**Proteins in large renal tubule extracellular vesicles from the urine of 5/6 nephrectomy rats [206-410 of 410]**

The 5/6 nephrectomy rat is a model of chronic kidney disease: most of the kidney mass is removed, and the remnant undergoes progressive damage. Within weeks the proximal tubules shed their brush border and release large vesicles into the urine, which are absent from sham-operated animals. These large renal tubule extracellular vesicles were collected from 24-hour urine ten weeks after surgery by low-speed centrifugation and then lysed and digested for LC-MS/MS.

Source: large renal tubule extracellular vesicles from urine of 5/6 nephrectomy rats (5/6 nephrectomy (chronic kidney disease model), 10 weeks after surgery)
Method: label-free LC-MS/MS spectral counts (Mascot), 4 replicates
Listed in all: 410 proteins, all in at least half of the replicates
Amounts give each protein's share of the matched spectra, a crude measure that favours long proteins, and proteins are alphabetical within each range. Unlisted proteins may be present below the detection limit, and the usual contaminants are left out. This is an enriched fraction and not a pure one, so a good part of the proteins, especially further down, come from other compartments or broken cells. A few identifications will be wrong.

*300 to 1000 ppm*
{"gene": "A2ml1", "name": "Alpha-2-macroglobulin-like protein 1", "organism": "Mus musculus", "usual location": "secreted"}
{"gene": "Abcb1a", "name": "ATP-dependent translocase ABCB1", "organism": "Mus musculus", "usual location": "cell membrane and apical cell membrane"}
{"gene": "Abhd14b", "name": "Putative protein-lysine deacylase ABHD14B", "organism": "Rattus norvegicus", "usual location": "cytoplasm and nucleus"}
{"gene": "Acp2", "name": "Lysosomal acid phosphatase", "organism": "Mus musculus", "usual location": "lysosome"}
{"gene": "Acss2", "name": "Acetyl-coenzyme A synthetase, cytoplasmic", "organism": "Mus musculus", "usual location": "cytoplasm and cytosol"}
{"gene": "Ahcy", "name": "Adenosylhomocysteinase", "organism": "Mus musculus", "usual location": "cytoplasm and melanosome"}
{"gene": "Akr7a2", "name": "Aflatoxin B1 aldehyde reductase member 2", "organism": "Rattus norvegicus", "usual location": "mitochondrion and Golgi"}
{"gene": "Aldh8a1", "name": "2-aminomuconic semialdehyde dehydrogenase", "organism": "Mus musculus", "usual location": "cytoplasm"}
{"gene": "Aldh9a1", "name": "4-trimethylaminobutyraldehyde dehydrogenase", "organism": "Rattus norvegicus", "usual location": "cytoplasm and cytosol"}
{"gene": "Aldoa", "name": "Fructose-bisphosphate aldolase A", "organism": "Mus musculus", "usual location": "cytoplasm and myofibril"}
{"gene": "Anxa5", "name": "Annexin A5", "organism": "Rattus norvegicus", "usual location": ""}
{"gene": "Apoh", "name": "Beta-2-glycoprotein 1", "organism": "Rattus norvegicus", "usual location": "secreted"}
{"gene": "Arhgdia", "name": "Rho GDP-dissociation inhibitor 1", "organism": "Mus musculus", "usual location": "cytoplasm"}
{"gene": "Atp11a", "name": "Phospholipid-transporting ATPase IH", "organism": "Mus musculus", "usual location": "cell membrane and early endosome"}
{"gene": "Atp6v0c", "name": "V-type proton ATPase 16 kDa proteolipid subunit c", "organism": "Mus musculus", "usual location": "cytoplasmic vesicle and clathrin-coated vesicle membrane"}
{"gene": "Atp6v1e1", "name": "V-type proton ATPase subunit E 1", "organism": "Mus musculus", "usual location": "apical cell membrane and cytoplasmic vesicle"}
{"gene": "Bdh2", "name": "3-hydroxybutyrate dehydrogenase type 2", "organism": "Rattus norvegicus", "usual location": ""}
{"gene": "Bspry", "name": "B box and SPRY domain-containing protein", "organism": "Rattus norvegicus", "usual location": "cytoplasm and membrane"}
{"gene": "C3", "name": "Complement C3", "organism": "Cavia porcellus", "usual location": "secreted and cell surface"}
{"gene": "C3", "name": "Complement C3", "organism": "Mus musculus", "usual location": "secreted and cell surface"}
{"gene": "Cd59", "name": "CD59 glycoprotein", "organism": "Rattus norvegicus", "usual location": "cell membrane and secreted"}
{"gene": "Cdc42", "name": "Cell division control protein 42 homolog", "organism": "Mus musculus", "usual location": "cell membrane and midbody"}
{"gene": "Cltrn", "name": "Collectrin", "organism": "Rattus norvegicus", "usual location": "cell membrane"}
{"gene": "Cndp1", "name": "Beta-Ala-His dipeptidase", "organism": "Rattus norvegicus", "usual location": "secreted"}
{"gene": "Cox6b2", "name": "Cytochrome c oxidase subunit 6B2", "organism": "Rattus norvegicus", "usual location": "mitochondrion"}
{"gene": "Cryl1", "name": "Lambda-crystallin homolog", "organism": "Rattus norvegicus", "usual location": "cytoplasm"}
{"gene": "Ctsc", "name": "Dipeptidyl peptidase 1", "organism": "Rattus norvegicus", "usual location": "lysosome"}
{"gene": "Folh1", "name": "Glutamate carboxypeptidase 2", "organism": "Rattus norvegicus", "usual location": "cell membrane"}
{"gene": "Gaa", "name": "Lysosomal alpha-glucosidase", "organism": "Rattus norvegicus", "usual location": "lysosome"}
{"gene": "Ggh", "name": "Gamma-glutamyl hydrolase", "organism": "Rattus norvegicus", "usual location": "secreted and extracellular space"}
{"gene": "Gipc2", "name": "PDZ domain-containing protein GIPC2", "organism": "Rattus norvegicus", "usual location": "cytoplasm"}
{"gene": "Gk", "name": "Glycerol kinase", "organism": "Mus musculus", "usual location": "mitochondrion and nucleus"}
{"gene": "Gns", "name": "N-acetylglucosamine-6-sulfatase", "organism": "Mus musculus", "usual location": "lysosome"}
{"gene": "GPI", "name": "Glucose-6-phosphate isomerase", "organism": "Cricetulus griseus", "usual location": "cytoplasm and secreted"}
{"gene": "Gsta3", "name": "Glutathione S-transferase alpha-3", "organism": "Rattus norvegicus", "usual location": "cytoplasm"}
{"gene": "Gstp1", "name": "Glutathione S-transferase P", "organism": "Rattus norvegicus", "usual location": "cytoplasm and mitochondrion"}
{"gene": "Hba1", "name": "Hemoglobin subunit alpha-1/2", "organism": "Rattus norvegicus", "usual location": ""}
{"gene": "Hsp90ab1", "name": "Heat shock protein HSP 90-beta", "organism": "Mus musculus", "usual location": "cytoplasm and melanosome"}
{"gene": "Ifi30", "name": "Gamma-interferon-inducible lysosomal thiol reductase", "organism": "Rattus norvegicus", "usual location": "secreted and lysosome"}
{"gene": "Il1rap", "name": "Interleukin-1 receptor accessory protein", "organism": "Mus musculus", "usual location": "cell membrane and secreted"}
{"gene": "Il4r", "name": "Interleukin-4 receptor subunit alpha", "organism": "Rattus norvegicus", "usual location": "cell membrane and secreted"}
{"gene": "Itih3", "name": "Inter-alpha-trypsin inhibitor heavy chain H3", "organism": "Rattus norvegicus", "usual location": "secreted"}
{"gene": "Kng1", "name": "Kininogen-1", "organism": "Rattus norvegicus", "usual location": "secreted and extracellular space"}
{"gene": "Ldhc", "name": "L-lactate dehydrogenase C chain", "organism": "Rattus norvegicus", "usual location": "cytoplasm"}
{"gene": "Lman2", "name": "Vesicular integral-membrane protein VIP36", "organism": "Mus musculus", "usual location": "Golgi"}
{"gene": "Mdh2", "name": "Malate dehydrogenase, mitochondrial", "organism": "Rattus norvegicus", "usual location": "mitochondrion"}
{"gene": "Mif", "name": "Macrophage migration inhibitory factor", "organism": "Mus musculus", "usual location": "secreted and cytoplasm"}
{"gene": "Minpp1", "name": "Multiple inositol polyphosphate phosphatase 1", "organism": "Rattus norvegicus", "usual location": "endoplasmic reticulum and secreted"}
{"gene": "Myo1c", "name": "Unconventional myosin-Ic", "organism": "Rattus norvegicus", "usual location": "cytoplasm and nucleus"}
{"gene": "Myo7b", "name": "Unconventional myosin-VIIb", "organism": "Mus musculus", "usual location": "cytoplasm and cytoskeleton"}
{"gene": "Ndrg1", "name": "Protein NDRG1", "organism": "Rattus norvegicus", "usual location": "cytoplasm and cytosol"}
{"gene": "Nit2", "name": "Omega-amidase NIT2", "organism": "Rattus norvegicus", "usual location": "cytoplasm"}
{"gene": "Nme1", "name": "Nucleoside diphosphate kinase A", "organism": "Rattus norvegicus", "usual location": "cytoplasm and nucleus"}
{"gene": "Odf2", "name": "Outer dense fiber protein 2", "organism": "Rattus norvegicus", "usual location": "cytoplasm and cytoskeleton"}
{"gene": "Orm1", "name": "Alpha-1-acid glycoprotein", "organism": "Rattus norvegicus", "usual location": "secreted"}
{"gene": "P01681", "name": "Ig kappa chain V region S211", "organism": "Rattus norvegicus", "usual location": ""}
{"gene": "P86234", "name": "Tubulin alpha-3 chain", "organism": "Mesocricetus auratus", "usual location": "cytoplasm and cytoskeleton"}
{"gene": "Pdcd6ip", "name": "Programmed cell death 6-interacting protein", "organism": "Rattus norvegicus", "usual location": "cytoplasm and cytosol"}
{"gene": "Pdzk1ip1", "name": "PDZK1-interacting protein 1", "organism": "Rattus norvegicus", "usual location": "apical cell membrane"}
{"gene": "Pepd", "name": "Xaa-Pro dipeptidase", "organism": "Rattus norvegicus", "usual location": ""}
{"gene": "Pfn1", "name": "Profilin-1", "organism": "Mus musculus", "usual location": "cytoplasm and cytoskeleton"}
{"gene": "Pkm", "name": "Pyruvate kinase PKM", "organism": "Mus musculus", "usual location": "cytoplasm and nucleus"}
{"gene": "Prxl2a", "name": "Peroxiredoxin-like 2A", "organism": "Rattus norvegicus", "usual location": "cytoplasm and secreted"}
{"gene": "Qdpr", "name": "Dihydropteridine reductase", "organism": "Rattus norvegicus", "usual location": ""}
{"gene": "Reg3g", "name": "Regenerating islet-derived protein 3-gamma", "organism": "Rattus norvegicus", "usual location": "secreted and cytoplasm"}
{"gene": "Ropn1", "name": "Ropporin-1", "organism": "Rattus norvegicus", "usual location": "cell projection and cilium"}
{"gene": "Slc5a1", "name": "Sodium/glucose cotransporter 1", "organism": "Rattus norvegicus", "usual location": "apical cell membrane"}
{"gene": "Slco4c1", "name": "Solute carrier organic anion transporter family member 4C1", "organism": "Rattus norvegicus", "usual location": "basolateral cell membrane and apical cell membrane"}
{"gene": "Smcp", "name": "Sperm mitochondrial-associated cysteine-rich protein", "organism": "Rattus norvegicus", "usual location": "cytoplasm and mitochondrion"}
{"gene": "Tff1", "name": "Trefoil factor 1", "organism": "Rattus norvegicus", "usual location": "secreted"}
{"gene": "Tgm4", "name": "Protein-glutamine gamma-glutamyltransferase 4", "organism": "Rattus norvegicus", "usual location": "secreted and cell membrane"}
{"gene": "Tpp1", "name": "Tripeptidyl-peptidase 1", "organism": "Rattus norvegicus", "usual location": "lysosome and melanosome"}
{"gene": "Uqcrc2", "name": "Cytochrome b-c1 complex subunit 2, mitochondrial", "organism": "Rattus norvegicus", "usual location": "mitochondrion"}
{"gene": "Ush1c", "name": "Harmonin", "organism": "Mus musculus", "usual location": "cytoplasm and cytosol"}
{"gene": "Vcsa1", "name": "SMR1 protein", "organism": "Rattus norvegicus", "usual location": "secreted"}
{"gene": "Vdac1", "name": "Non-selective voltage-gated ion channel VDAC1", "organism": "Mus musculus", "usual location": "mitochondrion and cell membrane"}
{"gene": "Vdac3", "name": "Non-selective voltage-gated ion channel VDAC3", "organism": "Rattus norvegicus", "usual location": "mitochondrion and membrane"}
{"gene": "Znf638", "name": "Zinc finger protein 638", "organism": "Mus musculus", "usual location": "nucleus"}

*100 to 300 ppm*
{"gene": "ACTB", "name": "Actin, cytoplasmic 1", "organism": "Cavia porcellus", "usual location": "cytoplasm and cytoskeleton"}
{"gene": "Aldob", "name": "Fructose-bisphosphate aldolase B", "organism": "Rattus norvegicus", "usual location": "cytoplasm and cytosol"}
{"gene": "Anxa1", "name": "Annexin A1", "organism": "Rattus norvegicus", "usual location": "nucleus and cytoplasm"}
{"gene": "Anxa11", "name": "Annexin A11", "organism": "Mus musculus", "usual location": "cytoplasm and melanosome"}
{"gene": "Apoa4", "name": "Apolipoprotein A-IV", "organism": "Mus musculus", "usual location": "secreted"}
{"gene": "Apom", "name": "Apolipoprotein M", "organism": "Rattus norvegicus", "usual location": "secreted"}
{"gene": "Ass1", "name": "Argininosuccinate synthase", "organism": "Mus musculus", "usual location": "cytoplasm and cytosol"}
{"gene": "ATP1B1", "name": "Sodium/potassium-transporting ATPase subunit beta-1", "organism": "Cavia porcellus", "usual location": "cell membrane and apical cell membrane"}
{"gene": "Atp6v0a4", "name": "V-type proton ATPase 116 kDa subunit a 4", "organism": "Mus musculus", "usual location": "apical cell membrane and basolateral cell membrane"}
{"gene": "Atp6v0d1", "name": "V-type proton ATPase subunit d 1", "organism": "Mus musculus", "usual location": "membrane and lysosome"}
{"gene": "Atrn", "name": "Attractin", "organism": "Mus musculus", "usual location": "cell membrane"}
{"gene": "Blvra", "name": "Biliverdin reductase A", "organism": "Rattus norvegicus", "usual location": "cytoplasm and cytosol"}
{"gene": "Bpifb9", "name": "Vomeromodulin", "organism": "Rattus norvegicus", "usual location": "secreted"}
{"gene": "Btd", "name": "Biotinidase", "organism": "Rattus norvegicus", "usual location": "secreted and extracellular space"}
{"gene": "Ca1", "name": "Carbonic anhydrase 1", "organism": "Rattus norvegicus", "usual location": "cytoplasm"}
{"gene": "Capzb", "name": "F-actin-capping protein subunit beta", "organism": "Mus musculus", "usual location": "cytoplasm and cytoskeleton"}
{"gene": "Cdh13", "name": "Cadherin-13", "organism": "Mus musculus", "usual location": "cell membrane and cytoplasm"}
{"gene": "Cdhr5", "name": "Cadherin-related family member 5", "organism": "Rattus norvegicus", "usual location": "apical cell membrane and cell projection"}
{"gene": "Ces1", "name": "Liver carboxylesterase 1", "organism": "Mus musculus", "usual location": "endoplasmic reticulum and cytoplasm"}
{"gene": "Cfl1", "name": "Cofilin-1", "organism": "Mus musculus", "usual location": "nucleus and cytoplasm"}
{"gene": "Cltc", "name": "Clathrin heavy chain 1", "organism": "Mus musculus", "usual location": "cytoplasmic vesicle membrane and membrane"}
{"gene": "Cmpk1", "name": "UMP-CMP kinase", "organism": "Mus musculus", "usual location": "nucleus and cytoplasm"}
{"gene": "Cox4i1", "name": "Cytochrome c oxidase subunit 4 isoform 1, mitochondrial", "organism": "Rattus norvegicus", "usual location": "mitochondrion"}
{"gene": "Cpb2", "name": "Carboxypeptidase B2", "organism": "Rattus norvegicus", "usual location": "secreted"}
{"gene": "Crisp1", "name": "Cysteine-rich secretory protein 1", "organism": "Rattus norvegicus", "usual location": "secreted"}
{"gene": "Ctsh", "name": "Pro-cathepsin H", "organism": "Rattus norvegicus", "usual location": "lysosome"}
{"gene": "Ctsl", "name": "Procathepsin L", "organism": "Rattus norvegicus", "usual location": "lysosome and apical cell membrane"}
{"gene": "Ctsl", "name": "Procathepsin L", "organism": "Mus musculus", "usual location": "lysosome and apical cell membrane"}
{"gene": "Ctss", "name": "Cathepsin S", "organism": "Rattus norvegicus", "usual location": "lysosome and secreted"}
{"gene": "Cycs", "name": "Cytochrome c, somatic", "organism": "Mus musculus", "usual location": "mitochondrion"}
{"gene": "Cyct", "name": "Cytochrome c, testis-specific", "organism": "Mus musculus", "usual location": "mitochondrion"}
{"gene": "Dab2", "name": "Disabled homolog 2", "organism": "Rattus norvegicus", "usual location": "cytoplasm and cytoplasmic vesicle"}
{"gene": "Dbi", "name": "Acyl-CoA-binding protein", "organism": "Rattus norvegicus", "usual location": "endoplasmic reticulum and Golgi"}
{"gene": "Dbil5", "name": "Diazepam-binding inhibitor-like 5", "organism": "Rattus norvegicus", "usual location": "cytoplasm"}
{"gene": "Ddah1", "name": "N(G),N(G)-dimethylarginine dimethylaminohydrolase 1", "organism": "Mus musculus", "usual location": ""}
{"gene": "Eda2r", "name": "Tumor necrosis factor receptor superfamily member 27", "organism": "Mus musculus", "usual location": "membrane"}
{"gene": "Esam", "name": "Endothelial cell-selective adhesion molecule", "organism": "Rattus norvegicus", "usual location": "cell junction and adherens junction"}
{"gene": "Folr1", "name": "Folate receptor alpha", "organism": "Mus musculus", "usual location": "cell membrane and apical cell membrane"}
{"gene": "Galm", "name": "Galactose mutarotase", "organism": "Rattus norvegicus", "usual location": "cytoplasm"}
{"gene": "Ggct", "name": "Gamma-glutamylcyclotransferase", "organism": "Mus musculus", "usual location": ""}
{"gene": "Gipc1", "name": "PDZ domain-containing protein GIPC1", "organism": "Mus musculus", "usual location": "cytoplasm and membrane"}
{"gene": "Gm2a", "name": "Ganglioside GM2 activator", "organism": "Mus musculus", "usual location": "lysosome"}
{"gene": "Gna11", "name": "Guanine nucleotide-binding protein subunit alpha-11", "organism": "Mus musculus", "usual location": "cell membrane and cytoplasm"}
{"gene": "Gnai3", "name": "Guanine nucleotide-binding protein G(i) subunit alpha-3", "organism": "Mus musculus", "usual location": "cytoplasm and cell membrane"}
{"gene": "GNAS", "name": "Guanine nucleotide-binding protein G(s) subunit alpha", "organism": "Cricetulus griseus", "usual location": "cell membrane"}
{"gene": "Gpc4", "name": "Glypican-4", "organism": "Mus musculus", "usual location": "cell membrane and secreted"}
{"gene": "Gsta1", "name": "Glutathione S-transferase alpha-1", "organism": "Rattus norvegicus", "usual location": "cytoplasm"}
{"gene": "Gstm1", "name": "Glutathione S-transferase Mu 1", "organism": "Rattus norvegicus", "usual location": "cytoplasm"}
{"gene": "Haao", "name": "3-hydroxyanthranilate 3,4-dioxygenase", "organism": "Mus musculus", "usual location": "cytoplasm and cytosol"}
{"gene": "Hao2", "name": "2-Hydroxyacid oxidase 2", "organism": "Rattus norvegicus", "usual location": "peroxisome"}
{"gene": "Hbb", "name": "Hemoglobin subunit beta-1", "organism": "Rattus norvegicus", "usual location": ""}
{"gene": "Hgd", "name": "Homogentisate 1,2-dioxygenase", "organism": "Mus musculus", "usual location": ""}
{"gene": "Hk1", "name": "Hexokinase-1", "organism": "Mus musculus", "usual location": "mitochondrion and cytoplasm"}
{"gene": "HSPA5", "name": "Endoplasmic reticulum chaperone BiP", "organism": "Cricetulus griseus", "usual location": "endoplasmic reticulum and melanosome"}
{"gene": "HSPD1", "name": "60 kDa heat shock protein, mitochondrial", "organism": "Cricetulus griseus", "usual location": "mitochondrion"}
{"gene": "Hspg2", "name": "Basement membrane-specific heparan sulfate proteoglycan core protein", "organism": "Mus musculus", "usual location": "secreted and extracellular space"}
{"gene": "Iah1", "name": "Isoamyl acetate-hydrolyzing esterase 1 homolog", "organism": "Rattus norvegicus", "usual location": ""}
{"gene": "Khk", "name": "Ketohexokinase", "organism": "Mus musculus", "usual location": ""}
{"gene": "Khk", "name": "Ketohexokinase", "organism": "Rattus norvegicus", "usual location": ""}
{"gene": "Lalba", "name": "Alpha-lactalbumin", "organism": "Rattus norvegicus", "usual location": "secreted"}
{"gene": "Lap3", "name": "Cytosol aminopeptidase", "organism": "Rattus norvegicus", "usual location": "cytoplasm"}
{"gene": "Lcn2", "name": "Neutrophil gelatinase-associated lipocalin", "organism": "Rattus norvegicus", "usual location": "secreted and cytoplasmic granule lumen"}
{"gene": "Lcn5", "name": "Epididymal-specific lipocalin-5", "organism": "Rattus norvegicus", "usual location": "secreted"}
{"gene": "Ldha", "name": "L-lactate dehydrogenase A chain", "organism": "Rattus norvegicus", "usual location": "cytoplasm"}
{"gene": "Lgals5", "name": "Galectin-5", "organism": "Rattus norvegicus", "usual location": ""}
{"gene": "Lpl", "name": "Lipoprotein lipase", "organism": "Mus musculus", "usual location": "cell membrane and secreted"}
{"gene": "Lrp2", "name": "Low-density lipoprotein receptor-related protein 2", "organism": "Mus musculus", "usual location": "apical cell membrane and endosome lumen"}
{"gene": "Mfge8", "name": "Lactadherin", "organism": "Rattus norvegicus", "usual location": "membrane and secreted"}
{"gene": "Mgll", "name": "Monoglyceride lipase", "organism": "Mus musculus", "usual location": "cytoplasm and cytosol"}
{"gene": "Mtch2", "name": "Mitochondrial carrier homolog 2", "organism": "Mus musculus", "usual location": "mitochondrion"}
{"gene": "Mug1", "name": "Murinoglobulin-1", "organism": "Mus musculus", "usual location": "secreted"}
{"gene": "Mug2", "name": "Murinoglobulin-2", "organism": "Rattus norvegicus", "usual location": "secreted"}
{"gene": "Mydgf", "name": "Myeloid-derived growth factor", "organism": "Mus musculus", "usual location": "secreted and endoplasmic reticulum"}
{"gene": "Myl6", "name": "Myosin light polypeptide 6", "organism": "Mus musculus", "usual location": ""}
{"gene": "Nmes1", "name": "Normal mucosa of esophagus-specific gene 1 protein", "organism": "Rattus norvegicus", "usual location": "nucleus"}
{"gene": "Npc2", "name": "NPC intracellular cholesterol transporter 2", "organism": "Mus musculus", "usual location": "secreted and endoplasmic reticulum"}
{"gene": "Nptn", "name": "Neuroplastin", "organism": "Mus musculus", "usual location": "cell membrane and postsynaptic density"}
{"gene": "Nt5c1b", "name": "Cytosolic 5'-nucleotidase 1B", "organism": "Mus musculus", "usual location": "cytoplasm"}
{"gene": "Oaz3", "name": "Ornithine decarboxylase antizyme 3", "organism": "Rattus norvegicus", "usual location": "nucleus and cytoplasm"}
{"gene": "P01630", "name": "Ig kappa chain V-II region 7S34.1", "organism": "Mus musculus", "usual location": ""}
{"gene": "P01805", "name": "Ig heavy chain V region IR2", "organism": "Rattus norvegicus", "usual location": ""}
{"gene": "P18527", "name": "Ig heavy chain V region 914", "organism": "Mus musculus", "usual location": ""}
{"gene": "P20762", "name": "Ig gamma-2C chain C region", "organism": "Rattus norvegicus", "usual location": ""}
{"gene": "PGK1", "name": "Phosphoglycerate kinase 1", "organism": "Cricetulus griseus", "usual location": "cytoplasm and cytosol"}
{"gene": "Pglyrp2", "name": "N-acetylmuramoyl-L-alanine amidase", "organism": "Mus musculus", "usual location": "secreted and membrane"}
{"gene": "PRDX1", "name": "Peroxiredoxin-1", "organism": "Cricetulus griseus", "usual location": "cytoplasm"}
{"gene": "Qsox1", "name": "Sulfhydryl oxidase 1", "organism": "Rattus norvegicus", "usual location": "Golgi and secreted"}
{"gene": "Rap1a", "name": "Ras-related protein Rap-1A", "organism": "Mus musculus", "usual location": "cell membrane and cell junction"}
{"gene": "Rap1b", "name": "Ras-related protein Rap-1b", "organism": "Rattus norvegicus", "usual location": "cell membrane and cytoplasm"}
{"gene": "Rnase4", "name": "Ribonuclease 4", "organism": "Rattus norvegicus", "usual location": "secreted"}
{"gene": "Serpina3n", "name": "Serine protease inhibitor A3N", "organism": "Mus musculus", "usual location": "secreted"}
{"gene": "Serpinf1", "name": "Pigment epithelium-derived factor", "organism": "Mus musculus", "usual location": "secreted and melanosome"}
{"gene": "Serping1", "name": "Plasma protease C1 inhibitor", "organism": "Mus musculus", "usual location": "secreted"}
{"gene": "Serping1", "name": "Plasma protease C1 inhibitor", "organism": "Rattus norvegicus", "usual location": "secreted"}
{"gene": "Si", "name": "Sucrase-isomaltase, intestinal", "organism": "Rattus norvegicus", "usual location": "apical cell membrane"}
{"gene": "Slc25a31", "name": "ADP/ATP translocase 4", "organism": "Mus musculus", "usual location": "mitochondrion and membrane"}
{"gene": "Slc2a3", "name": "Solute carrier family 2, facilitated glucose transporter member 3", "organism": "Rattus norvegicus", "usual location": "cell membrane and perikaryon"}
{"gene": "Slc2a5", "name": "Solute carrier family 2, facilitated glucose transporter member 5", "organism": "Rattus norvegicus", "usual location": "apical cell membrane and cell membrane"}
{"gene": "Sord", "name": "Sorbitol dehydrogenase", "organism": "Mus musculus", "usual location": "mitochondrion and cell projection"}
{"gene": "Sucla2", "name": "Succinate--CoA ligase [ADP-forming] subunit beta, mitochondrial", "organism": "Mesocricetus auratus", "usual location": "mitochondrion"}
{"gene": "Sult1b1", "name": "Sulfotransferase 1B1", "organism": "Mus musculus", "usual location": "cytoplasm"}
{"gene": "Txn", "name": "Thioredoxin", "organism": "Mus musculus", "usual location": "nucleus and cytoplasm"}
{"gene": "Vcam1", "name": "Vascular cell adhesion protein 1", "organism": "Rattus norvegicus", "usual location": "cell membrane and secreted"}
{"gene": "Vcp", "name": "Transitional endoplasmic reticulum ATPase", "organism": "Mus musculus", "usual location": "cytoplasm and cytosol"}
{"gene": "Ywhag", "name": "14-3-3 protein gamma", "organism": "Mus musculus", "usual location": "cytoplasm and cytosol"}
{"gene": "Ywhaq", "name": "14-3-3 protein theta", "organism": "Mus musculus", "usual location": "cytoplasm"}

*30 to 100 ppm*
{"gene": "Alpl", "protein": "Alkaline phosphatase, tissue-nonspecific isozyme", "matched species": "Mus musculus", "usual location": "cell membrane and extracellular vesicle membrane"}
{"gene": "Anxa2", "protein": "Annexin A2", "matched species": "Rattus norvegicus", "usual location": "secreted and extracellular space"}
{"gene": "Arsb", "protein": "Arylsulfatase B", "matched species": "Mus musculus", "usual location": "lysosome and cell surface"}
{"gene": "Atox1", "protein": "Copper transport protein ATOX1", "matched species": "Mus musculus", "usual location": ""}
{"gene": "Ctbs", "protein": "Di-N-acetylchitobiase", "matched species": "Rattus norvegicus", "usual location": "lysosome"}
{"gene": "Dag1", "protein": "Dystroglycan 1", "matched species": "Mus musculus", "usual location": "secreted and extracellular space"}
{"gene": "Gnaq", "protein": "Guanine nucleotide-binding protein G(q) subunit alpha", "matched species": "Mus musculus", "usual location": "cell membrane and Golgi"}
{"gene": "Got1", "protein": "Aspartate aminotransferase, cytoplasmic", "matched species": "Rattus norvegicus", "usual location": "cytoplasm"}
{"gene": "Hagh", "protein": "Hydroxyacylglutathione hydrolase, mitochondrial", "matched species": "Mus musculus", "usual location": "mitochondrion and cytoplasm"}
{"gene": "Igfals", "protein": "Insulin-like growth factor-binding protein complex acid labile subunit", "matched species": "Rattus norvegicus", "usual location": "secreted and extracellular space"}
{"gene": "Immt", "protein": "MICOS complex subunit Mic60", "matched species": "Rattus norvegicus", "usual location": "mitochondrion"}
{"gene": "Ment", "protein": "Protein MENT", "matched species": "Rattus norvegicus", "usual location": "secreted"}
{"gene": "Msn", "protein": "Moesin", "matched species": "Mus musculus", "usual location": "cell membrane and cytoplasm"}
{"gene": "Napsa", "protein": "Napsin-A", "matched species": "Mus musculus", "usual location": "secreted"}
{"gene": "Nucb1", "protein": "Nucleobindin-1", "matched species": "Mus musculus", "usual location": "Golgi and cytoplasm"}
{"gene": "O55006", "protein": "Protein RoBo-1", "matched species": "Rattus norvegicus", "usual location": "secreted"}
{"gene": "Pah", "protein": "Phenylalanine-4-hydroxylase", "matched species": "Mus musculus", "usual location": ""}
{"gene": "PDHB", "protein": "Pyruvate dehydrogenase E1 component subunit beta, mitochondrial", "matched species": "Mesocricetus auratus", "usual location": "mitochondrion"}
{"gene": "Retnlg", "protein": "Resistin-like gamma", "matched species": "Rattus norvegicus", "usual location": "secreted"}
{"gene": "Tom1", "protein": "Target of Myb1 membrane trafficking protein", "matched species": "Mus musculus", "usual location": "cytoplasm and endosome membrane"}
{"gene": "Vat1", "protein": "Synaptic vesicle membrane protein VAT-1 homolog", "matched species": "Mus musculus", "usual location": "cytoplasm and mitochondrion"}